# Deferrochelatase (efeB) in Escherichia coli

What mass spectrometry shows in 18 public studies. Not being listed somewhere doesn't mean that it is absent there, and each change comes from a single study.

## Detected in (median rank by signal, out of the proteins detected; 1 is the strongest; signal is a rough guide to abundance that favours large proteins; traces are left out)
  cultured cells: #1100 of 2100 (11 studies, middle half 990 to 1200)
  cultured cells (Escherichia coli with Escherichia virus T7): #1300 of 2700 (1 study)
  biofilm: #1300 of 2500 (1 study)

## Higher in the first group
  uropathogenic Escherichia coli CFT073 cells grown in MOPS glucose minimal medium | fur deletion vs wild type, anaerobic growth | 12× (n=3)
  uropathogenic Escherichia coli CFT073 cells grown in MOPS glucose minimal medium | fur ryhB double deletion vs wild type, anaerobic growth | 9.9× (n=3)
  uropathogenic Escherichia coli CFT073 cells grown in MOPS glucose minimal medium | fur ryhB double deletion vs wild type, aerobic growth | 3.8× (n=3)
  uropathogenic Escherichia coli CFT073 cells grown in MOPS glucose minimal medium | aerobic vs anaerobic growth, wild type | 18× (n=3); this study has 2 more such comparisons
  Escherichia coli BW25113 cells grown anaerobically in LB with nitrate | 2,2'-dipyridyl (iron chelation) vs no chelator, in tusA deletion | quantified only in ΔtusA + dipyridyl (n=3)

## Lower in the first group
  Escherichia coli K-12 cells | editing-deficient IleRS vs wild-type IleRS, both with clpB deletion and valine added | 4.1× (n=4)
  Escherichia coli K-12 cells | editing-deficient IleRS vs wild-type IleRS, both with clpB deletion and norvaline added | 3.9× (n=4)
  Escherichia coli K-12 cells | valine added vs no addition, editing-deficient IleRS with clpB deletion | 3.2× (n=4)
  Escherichia coli K-12 cells | norvaline added vs no addition, editing-deficient IleRS with clpB deletion | 3.6× (n=4); this study has 2 more such comparisons
  Escherichia coli K-12 DH5α cells grown in M9LB medium | early stationary phase vs exponential phase | 1.7× (n=3)
  Escherichia coli ATCC 25922 grown to early stationary phase in Mueller-Hinton broth | nitroxoline-resistant mutant M7 vs wild type | 1.5× (n=4)
  Escherichia coli ATCC 25922 grown to early stationary phase in Mueller-Hinton broth | nitroxoline-resistant mutant M10 vs wild type | 1.9× (n=4)
  Escherichia coli K-12 MG1655 cultures | lon E240K suppressor vs rnpA49 parent, both at 30 C | 1.9× (n=2)
  Escherichia coli K-12 MG1655 cultures | 5x rnpA49 amplification vs rnpA49 parent, both at 30 C | 1.9× (n=2)
  Escherichia coli ATCC 25922 cells grown in LB to early stationary phase | corramycin (0.125x MIC) vs DMSO | 2.4× (n=4)
  Escherichia coli BLR(DE3) cells grown in Luria Bertani broth | stationary phase (22 h) vs exponential phase (3 h) | 4.4× (n=5)
  soluble fraction of E. coli delta metC cells grown in minimal medium to stationary phase | Resc4 expression vs natural metC expression | 2.3× (n=3)